MGAL_10B071831, Aspartate aminotransferase, Mytilus galloprovincialis [A0A8B6G9A0]

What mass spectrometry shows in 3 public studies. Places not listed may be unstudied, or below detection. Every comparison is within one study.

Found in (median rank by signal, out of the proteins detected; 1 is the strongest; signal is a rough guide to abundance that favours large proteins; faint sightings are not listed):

oocytes — rank 180 of 2700 (1 study)
gill — rank 210 of 3600 (1 study)
hemocytes — rank 190 of 1100 (1 study)